CP110 immunoprecipitation from human iPSC-derived neurons

CP110 caps the distal ends of centrioles and, together with CEP97, restrains centriole elongation and the formation of primary cilia. CP110 was immunoprecipitated from lysates of cortical-type neurons differentiated from human induced pluripotent stem cells for 40 days. The comparison is with beads processed without antibody.

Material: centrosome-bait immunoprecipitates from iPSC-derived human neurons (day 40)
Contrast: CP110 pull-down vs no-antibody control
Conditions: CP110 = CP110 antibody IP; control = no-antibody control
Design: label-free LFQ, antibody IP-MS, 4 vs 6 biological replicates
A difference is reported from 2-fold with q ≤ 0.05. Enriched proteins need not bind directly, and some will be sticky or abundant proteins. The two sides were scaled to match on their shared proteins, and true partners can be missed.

Of 67 proteins tested, 31 were enriched.

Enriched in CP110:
VIM: 7x, 4/4 agree; CRMP1: 5.1x, 4/4 agree; DPYSL2: 4.9x, 4/4 agree; UBC/UBB/RPS27A/…: 4.4x, 4/4 agree; DPYSL3: 2.7x, 4/4 agree; NCL: 2.3x, 4/4 agree.

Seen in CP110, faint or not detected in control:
TUBG1: 4/4 replicates; TUBGCP2: 4/4 replicates; CCP110: 4/4 replicates; TUBGCP3: 4/4 replicates; CEP97: 4/4 replicates; TUBGCP6: 4/4 replicates; TUBGCP4: 4/4 replicates; MZT2B: 4/4 replicates; PYGB: 4/4 replicates; PRMT3: 4/4 replicates; RPS2: 4/4 replicates; NUP50: 4/4 replicates; MIB1: 4/4 replicates; TUBGCP5: 4/4 replicates; KPNA5/KPNA6: 4/4 replicates; PABPC1/PABPC3: 4/4 replicates; PCM1: 4/4 replicates; CARNMT1: 4/4 replicates; CEP131: 4/4 replicates; PRDX2: 4/4 replicates; PSPC1: 4/4 replicates; IGF2BP1: 4/4 replicates; CMAS: 4/4 replicates.
PUF60: 4/4 replicates; LUC7L2/FMC1: 4/4 replicates.

CP110 co-purifies with its known partner CEP97. It also brings down a nearly complete gamma-tubulin ring complex: gamma-tubulin (TUBG1), TUBGCP2, TUBGCP3, TUBGCP4, TUBGCP6 and MZT2B. Vimentin, nucleolin and the collapsin response mediator proteins (CRMP1, DPYSL2, DPYSL3) are also enriched by antibodies against other centrosomal proteins in these neurons, so they may reflect generic binding rather than specific CP110 partners.